## Proteome of control human lymphoblastoid cell lines (1 to 226 of 4536)

Lymphoblastoid cell lines are B lymphocytes immortalized with Epstein–Barr virus, a common renewable source of cells from patients and healthy donors. These lines come from individuals without the C9orf72 hexanucleotide repeat expansion, the main genetic cause of amyotrophic lateral sclerosis and frontotemporal dementia. They served as the reference group for patient-derived lines. Whole-cell RIPA lysates were digested and analysed by label-free LC-MS/MS, with proteins quantified by spectral counts.

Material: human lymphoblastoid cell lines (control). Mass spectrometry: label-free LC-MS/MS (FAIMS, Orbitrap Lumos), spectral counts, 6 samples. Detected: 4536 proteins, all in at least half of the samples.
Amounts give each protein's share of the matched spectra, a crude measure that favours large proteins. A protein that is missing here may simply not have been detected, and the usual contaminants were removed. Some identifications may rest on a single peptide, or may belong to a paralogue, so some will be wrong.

ACTB (Actin, cytoplasmic 1) [P60712]: 6200 ppm; MYH9 (Myosin-9) [P35579]: 4100 ppm; ENO1 (Alpha-enolase) [P06733]: 3900 ppm; DYNC1H1 (Cytoplasmic dynein 1 heavy chain 1) [Q14204]: 3500 ppm; PRKDC (DNA-dependent protein kinase catalytic subunit) [P78527]: 3400 ppm; PKM (Pyruvate kinase PKM) [P14618]: 3300 ppm; EEF1A1 (Elongation factor 1-alpha 1) [P68104]: 3200 ppm; TLN1 (Talin-1) [Q9Y490]: 3200 ppm; GAPDH (Glyceraldehyde-3-phosphate dehydrogenase) [P04406]: 2900 ppm; SPTAN1 (Spectrin alpha chain, non-erythrocytic 1) [Q13813]: 2900 ppm; LCP1 (Plastin-2) [P13796]: 2800 ppm; HSPD1 (60 kDa heat shock protein, mitochondrial) [P10809]: 2800 ppm; TUBA1C (Tubulin alpha-1C chain) [Q9BQE3]: 2800 ppm; HSP90AA1 (Heat shock protein HSP 90-alpha) [P07900]: 2700 ppm; RNF213 (E3 ubiquitin-protein ligase RNF213) [Q63HN8]: 2700 ppm; HSP90B1 (Endoplasmin) [P14625]: 2600 ppm; EEF2 (Elongation factor 2) [P13639]: 2500 ppm; FASN (Fatty acid synthase) [P49327]: 2500 ppm; SPTBN1 (Spectrin beta chain, non-erythrocytic 1) [Q01082]: 2500 ppm; GCN1 (Stalled ribosome sensor GCN1) [Q92616]: 2400 ppm; CLTC (Clathrin heavy chain 1) [Q00610]: 2300 ppm; FLNA (Filamin-A) [P21333]: 2300 ppm; HUWE1 (E3 ubiquitin-protein ligase HUWE1) [Q7Z6Z7]: 2300 ppm; TUBB4B (Tubulin beta-4B chain) [P68371]: 2200 ppm; HSPA8 (Heat shock cognate 71 kDa protein) [P11142]: 2200 ppm; HSP90AB1 (Heat shock protein HSP 90-beta) [P08238]: 1900 ppm; PRPF8 (Pre-mRNA-processing-splicing factor 8) [Q6P2Q9]: 1900 ppm; ALDOA (Fructose-bisphosphate aldolase A) [P04075]: 1800 ppm.
EPRS1 (Bifunctional glutamate/proline--tRNA ligase) [P07814]: 1800 ppm; LDHA (L-lactate dehydrogenase A chain) [P00338]: 1800 ppm; IQGAP1 (Ras GTPase-activating-like protein IQGAP1) [P46940]: 1700 ppm; SNRNP200 (U5 small nuclear ribonucleoprotein 200 kDa helicase) [O75643]: 1700 ppm; TPR (Nucleoprotein TPR) [P12270]: 1700 ppm; PFN1 (Profilin-1) [P07737]: 1700 ppm; LRPPRC (Leucine-rich PPR motif-containing protein, mitochondrial) [P42704]: 1700 ppm; MSN (Moesin) [P26038]: 1600 ppm; NUMA1 (Nuclear mitotic apparatus protein 1) [Q14980]: 1600 ppm; CAD (Multifunctional protein CAD) [P27708]: 1500 ppm; CALR (Calreticulin) [P27797]: 1500 ppm; VCP (Transitional endoplasmic reticulum ATPase) [P55072]: 1500 ppm; ANXA6 (Annexin A6) [P08133]: 1500 ppm; PLCG2 (1-phosphatidylinositol 4,5-bisphosphate phosphodiesterase gamma-2) [P16885]: 1500 ppm; PARP1 (Poly [ADP-ribose] polymerase 1) [P09874]: 1500 ppm; ACTN4 (Alpha-actinin-4) [O43707]: 1400 ppm; HSPA5 (Endoplasmic reticulum chaperone BiP) [P11021]: 1400 ppm; MAP4 (Microtubule-associated protein 4) [P27816]: 1400 ppm; COPA (Coatomer subunit alpha) [P53621]: 1400 ppm; EIF3A (Eukaryotic translation initiation factor 3 subunit A) [Q14152]: 1400 ppm; HNRNPM (Heterogeneous nuclear ribonucleoprotein M) [P52272]: 1400 ppm; CHD4 (Chromodomain-helicase-DNA-binding protein 4) [Q14839]: 1400 ppm; UBA1 (Ubiquitin-like modifier-activating enzyme 1) [P22314]: 1400 ppm; ATP5F1A (ATP synthase F(1) complex subunit alpha, mitochondrial) [P25705]: 1400 ppm; KTN1 (Kinectin) [Q86UP2]: 1400 ppm; MTHFD1 (C-1-tetrahydrofolate synthase, cytoplasmic) [P11586]: 1300 ppm; MX1 (Interferon-induced GTP-binding protein Mx1) [P20591]: 1300 ppm; HNRNPK (Heterogeneous nuclear ribonucleoprotein K) [P61978]: 1300 ppm.
RANBP2 (E3 SUMO-protein ligase RanBP2) [P49792]: 1300 ppm; DHX9 (ATP-dependent RNA helicase A) [Q08211]: 1300 ppm; PGK1 (Phosphoglycerate kinase 1) [P00558]: 1300 ppm; DOCK2 (Dedicator of cytokinesis protein 2) [Q92608]: 1300 ppm; VIM (Vimentin) [P08670]: 1300 ppm; PDIA3 (Protein disulfide-isomerase A3) [P30101]: 1300 ppm; SND1 (Staphylococcal nuclease domain-containing protein 1) [Q7KZF4]: 1200 ppm; ATP5F1B (ATP synthase F(1) complex subunit beta, mitochondrial) [P06576]: 1200 ppm; XRCC5 (X-ray repair cross-complementing protein 5) [P13010]: 1200 ppm; CAND1 (Cullin-associated NEDD8-dissociated protein 1) [Q86VP6]: 1200 ppm; CCT8 (T-complex protein 1 subunit theta) [P50990]: 1200 ppm; UBR4 (E3 ubiquitin-protein ligase UBR4) [Q5T4S7]: 1200 ppm; PGAM1 (Phosphoglycerate mutase 1) [P18669]: 1200 ppm; HSPA9 (Stress-70 protein, mitochondrial) [GRP75_HUMAN]: 1200 ppm; DIAPH1 (Protein diaphanous homolog 1) [O60610]: 1200 ppm; CFL1 (Cofilin-1) [P23528]: 1200 ppm; PRRC2C (Protein PRRC2C) [Q9Y520]: 1200 ppm; LDHB (L-lactate dehydrogenase B chain) [P07195]: 1200 ppm; PTPN6 (Tyrosine-protein phosphatase non-receptor type 6) [P29350]: 1200 ppm; EIF4G1 (Eukaryotic translation initiation factor 4 gamma 1) [Q04637]: 1100 ppm; IARS1 (Isoleucine--tRNA ligase, cytoplasmic) [P41252]: 1100 ppm; HSPA4 (Heat shock 70 kDa protein 4) [P34932]: 1100 ppm; NCL (Nucleolin) [P19338]: 1100 ppm; AARS1 (Alanine--tRNA ligase, cytoplasmic) [P49588]: 1100 ppm; IPO5 (Importin-5) [O00410]: 1100 ppm; STAT1 (Signal transducer and activator of transcription 1-alpha/beta) [P42224]: 1100 ppm; SF3B1 (Splicing factor 3B subunit 1) [O75533]: 1100 ppm; PDIA4 (Protein disulfide-isomerase A4) [P13667]: 1100 ppm.
ACLY (ATP-citrate synthase) [P53396]: 1100 ppm; KPNB1 (Importin subunit beta-1) [Q14974]: 1100 ppm; CCT3 (T-complex protein 1 subunit gamma) [P49368]: 1100 ppm; MACF1 (Microtubule-actin cross-linking factor 1, isoforms 1/2/3/4/5) [Q9UPN3]: 1100 ppm; HSPH1 (Heat shock protein 105 kDa) [Q92598]: 1100 ppm; YWHAE (14-3-3 protein epsilon) [P62258]: 1100 ppm; MCM3 (DNA replication licensing factor MCM3) [P25205]: 1000 ppm; CCT5 (T-complex protein 1 subunit epsilon) [P48643]: 1000 ppm; GANAB (Neutral alpha-glucosidase AB) [Q14697]: 1000 ppm; LMNA (Prelamin-A/C) [P02545]: 1000 ppm; ATIC (Bifunctional purine biosynthesis protein ATIC) [P31939]: 1000 ppm; LAP3 (Cytosol aminopeptidase) [P28838]: 1000 ppm; CSE1L (Exportin-2) [P55060]: 1000 ppm; XRCC6 (X-ray repair cross-complementing protein 6) [P12956]: 1000 ppm; DDX17 (Probable ATP-dependent RNA helicase DDX17) [Q92841]: 1000 ppm; HYOU1 (Hypoxia up-regulated protein 1) [Q9Y4L1]: 1000 ppm; UGGT1 (UDP-glucose:glycoprotein glucosyltransferase 1) [Q9NYU2]: 1000 ppm; LMNB1 (Lamin-B1) [P20700]: 1000 ppm; XPO1 (Exportin-1) [O14980]: 990 ppm; CORO1A (Coronin-1A) [P31146]: 990 ppm; MYBBP1A (Myb-binding protein 1A) [Q9BQG0]: 990 ppm; P4HB (Protein disulfide-isomerase) [P07237]: 990 ppm; ADAR (Double-stranded RNA-specific adenosine deaminase) [P55265]: 980 ppm; CKAP5 (Cytoskeleton-associated protein 5) [Q14008]: 980 ppm; RRBP1 (Ribosome-binding protein 1) [Q9P2E9]: 980 ppm; CCT7 (T-complex protein 1 subunit eta) [Q99832]: 980 ppm; GDI2 (Rab GDP dissociation inhibitor beta) [P50395]: 970 ppm; EIF4A1 (Eukaryotic initiation factor 4A-I) [P60842]: 960 ppm.
PSMD2 (26S proteasome non-ATPase regulatory subunit 2) [Q13200]: 960 ppm; TKT (Transketolase) [P29401]: 950 ppm; MCM6 (DNA replication licensing factor MCM6) [Q14566]: 950 ppm; WDFY4 (WD repeat- and FYVE domain-containing protein 4) [Q6ZS81]: 950 ppm; MCM4 (DNA replication licensing factor MCM4) [P33991]: 940 ppm; EIF5B (Eukaryotic translation initiation factor 5B) [O60841]: 940 ppm; TPP2 (Tripeptidyl-peptidase 2) [P29144]: 940 ppm; MCM7 (DNA replication licensing factor MCM7) [P33993]: 940 ppm; VCL (Vinculin) [P18206]: 930 ppm; TCP1 (T-complex protein 1 subunit alpha) [P17987]: 930 ppm; SRRM2 (Serine/arginine repetitive matrix protein 2) [Q9UQ35]: 920 ppm; MKI67 (Proliferation marker protein Ki-67) [P46013]: 920 ppm; HADHA (Trifunctional enzyme subunit alpha, mitochondrial) [P40939]: 920 ppm; SMC3 (Structural maintenance of chromosomes protein 3) [Q9UQE7]: 910 ppm; NCAPD2 (Condensin complex subunit 1) [Q15021]: 910 ppm; MYO1G (Unconventional myosin-Ig) [B0I1T2]: 910 ppm; PLEC (Plectin) [Q15149]: 910 ppm; SFPQ (Splicing factor, proline- and glutamine-rich) [P23246]: 910 ppm; DDX1 (ATP-dependent RNA helicase DDX1) [Q92499]: 890 ppm; IFI16 (Gamma-interferon-inducible protein 16) [Q16666]: 890 ppm; FUBP1 (Far upstream element-binding protein 1) [Q96AE4]: 880 ppm; EZR (Ezrin) [P15311]: 880 ppm; TARS1 (Threonine--tRNA ligase 1, cytoplasmic) [P26639]: 880 ppm; NPEPPS (Puromycin-sensitive aminopeptidase) [P55786]: 870 ppm; TUFM (Elongation factor Tu, mitochondrial) [P49411]: 870 ppm; USP7 (Ubiquitin carboxyl-terminal hydrolase 7) [Q93009]: 870 ppm; VDAC1 (Non-selective voltage-gated ion channel VDAC1) [P21796]: 870 ppm; NSUN2 (RNA cytosine C(5)-methyltransferase NSUN2) [Q08J23]: 870 ppm.
ESYT1 (Extended synaptotagmin-1) [Q9BSJ8]: 860 ppm; ERAP1 (Endoplasmic reticulum aminopeptidase 1) [Q9NZ08]: 860 ppm; SMC4 (Structural maintenance of chromosomes protein 4) [Q9NTJ3]: 860 ppm; SHMT2 (Serine hydroxymethyltransferase, mitochondrial) [P34897]: 860 ppm; ATP1A1 (Sodium/potassium-transporting ATPase subunit alpha-1) [P05023]: 860 ppm; HTT (Huntingtin) [P42858]: 860 ppm; HNRNPA2B1 (Heterogeneous nuclear ribonucleoproteins A2/B1) [P22626]: 860 ppm; CCT2 (T-complex protein 1 subunit beta) [P78371]: 860 ppm; DDB1 (DNA damage-binding protein 1) [Q16531]: 860 ppm; MVP (Major vault protein) [Q14764]: 860 ppm; YARS1 (Tyrosine--tRNA ligase, cytoplasmic) [P54577]: 860 ppm; EIF3C (Eukaryotic translation initiation factor 3 subunit C) [Q99613]: 850 ppm; ECPAS (Proteasome adapter and scaffold protein ECM29) [Q5VYK3]: 840 ppm; MATR3 (Matrin-3) [P43243]: 840 ppm; ATP2A2 (Sarcoplasmic/endoplasmic reticulum calcium ATPase 2) [P16615]: 840 ppm; EFTUD2 (116 kDa U5 small nuclear ribonucleoprotein component) [Q15029]: 840 ppm; EEF1G (Elongation factor 1-gamma) [P26641]: 830 ppm; INPP5D (Phosphatidylinositol 3,4,5-trisphosphate 5-phosphatase 1) [Q92835]: 830 ppm; IMMT (MICOS complex subunit MIC60) [Q16891]: 830 ppm; DDX3X (ATP-dependent RNA helicase DDX3X) [O00571]: 830 ppm; SYNCRIP (Heterogeneous nuclear ribonucleoprotein Q) [O60506]: 830 ppm; FSCN1 (Fascin) [Q16658]: 830 ppm; DDX42 (ATP-dependent RNA helicase DDX42) [Q86XP3]: 820 ppm; GPI (Glucose-6-phosphate isomerase) [P06744]: 820 ppm; KHSRP (Far upstream element-binding protein 2) [Q92945]: 820 ppm; HDLBP (Vigilin) [Q00341]: 820 ppm; STIP1 (Stress-induced-phosphoprotein 1) [P31948]: 820 ppm; CCT6A (T-complex protein 1 subunit zeta) [P40227]: 820 ppm.
UPF1 (Regulator of nonsense transcripts 1) [Q92900]: 820 ppm; ILF3 (Interleukin enhancer-binding factor 3) [Q12906]: 820 ppm; ARHGDIB (Rho GDP-dissociation inhibitor 2) [P52566]: 820 ppm; MCM2 (DNA replication licensing factor MCM2) [P49736]: 820 ppm; USP5 (Ubiquitin carboxyl-terminal hydrolase 5) [P45974]: 810 ppm; GART (Trifunctional purine biosynthetic protein adenosine-3) [P22102]: 810 ppm; PA2G4 (Proliferation-associated protein 2G4) [Q9UQ80]: 810 ppm; RARS1 (Arginine--tRNA ligase, cytoplasmic) [P54136]: 810 ppm; TMPO (Lamina-associated polypeptide 2, isoform alpha) [P42166]: 810 ppm; DNM2 (Dynamin-2) [P50570]: 800 ppm; VARS1 (Valine--tRNA ligase) [P26640]: 800 ppm; HCFC1 (Host cell factor 1) [P51610]: 800 ppm; CAPN1 (Calpain-1 catalytic subunit) [P07384]: 790 ppm; SEC31A (Protein transport protein Sec31A) [O94979]: 790 ppm; EIF3B (Eukaryotic translation initiation factor 3 subunit B) [P55884]: 790 ppm; PABPC1 (Polyadenylate-binding protein 1) [P11940]: 790 ppm; EIF4G2 (Eukaryotic translation initiation factor 4 gamma 2) [P78344]: 790 ppm; RACK1 (Small ribosomal subunit protein RACK1) [P63244]: 790 ppm; NUP210 (Nuclear pore membrane glycoprotein 210) [Q8TEM1]: 790 ppm; COPB1 (Coatomer subunit beta) [P53618]: 790 ppm; FERMT3 (Fermitin family homolog 3) [Q86UX7]: 780 ppm; COPG1 (Coatomer subunit gamma-1) [Q9Y678]: 780 ppm; GMPS (GMP synthase [glutamine-hydrolyzing]) [P49915]: 780 ppm; DNMT1 (DNA (cytosine-5)-methyltransferase 1) [P26358]: 780 ppm; LONP1 (Lon protease homolog, mitochondrial) [P36776]: 780 ppm; TFRC (Transferrin receptor protein 1) [P02786]: 780 ppm; RPSA (Small ribosomal subunit protein uS2) [P08865]: 770 ppm; HNRNPA1 (Heterogeneous nuclear ribonucleoprotein A1) [P09651]: 770 ppm.
EIF2S1 (Eukaryotic translation initiation factor 2 subunit 1) [P05198]: 770 ppm; PSMD1 (26S proteasome non-ATPase regulatory subunit 1) [Q99460]: 770 ppm; KIF5B (Kinesin-1 heavy chain) [P33176]: 770 ppm; TRIM28 (Transcription intermediary factor 1-beta) [Q13263]: 770 ppm; TCOF1 (Treacle protein) [Q13428]: 770 ppm; SMC1A (Structural maintenance of chromosomes protein 1A) [Q14683]: 760 ppm; PPIA (Peptidyl-prolyl cis-trans isomerase A) [P62937]: 760 ppm; MYO1E (Unconventional myosin-Ie) [Q12965]: 760 ppm; RPS3 (Small ribosomal subunit protein uS3) [P23396]: 760 ppm; LMNB2 (Lamin-B2) [Q03252]: 760 ppm; SEPTIN9 (Septin-9) [Q9UHD8]: 760 ppm; RPN1 (Dolichyl-diphosphooligosaccharide--protein glycosyltransferase subunit 1) [P04843]: 760 ppm; UBA6 (Ubiquitin-like modifier-activating enzyme 6) [A0AVT1]: 760 ppm; CCT4 (T-complex protein 1 subunit delta) [P50991]: 750 ppm; RANGAP1 (Ran GTPase-activating protein 1) [P46060]: 750 ppm; ACO2 (Aconitate hydratase, mitochondrial) [Q99798]: 750 ppm; EPB41L2 (Band 4.1-like protein 2) [O43491]: 750 ppm; HNRNPU (Heterogeneous nuclear ribonucleoprotein U) [Q00839]: 750 ppm; PSMD3 (26S proteasome non-ATPase regulatory subunit 3) [O43242]: 750 ppm; USP15 (Ubiquitin carboxyl-terminal hydrolase 15) [Q9Y4E8]: 740 ppm; KARS1 (Lysine--tRNA ligase) [Q15046]: 740 ppm; USP9X (Ubiquitin carboxyl-terminal hydrolase 9X) [Q93008]: 730 ppm; ANXA2 (Annexin A2) [P07355]: 730 ppm; CAP1 (Adenylyl cyclase-associated protein 1) [Q01518]: 730 ppm; PSMC2 (26S proteasome regulatory subunit 7) [P35998]: 730 ppm; CANX (Calnexin) [P27824]: 730 ppm; PTPRC (Receptor-type tyrosine-protein phosphatase C) [P08575]: 720 ppm; WDR1 (WD repeat-containing protein 1) [O75083]: 720 ppm.
SERPINB9 (Serpin B9) [P50453]: 720 ppm; DHX15 (ATP-dependent RNA helicase DHX15) [O43143]: 720 ppm.

The most abundant proteins are cytoskeletal components, glycolytic enzymes, chaperones and translation factors, as expected for a proliferating cell line. Leukocyte proteins such as plastin-2 (LCP1), phospholipase C gamma-2 (PLCG2) and HLA-DR alpha are consistent with a B-cell origin. Spectral counting favours very large proteins, which is why DYNC1H1, PRKDC and RNF213 rank so high.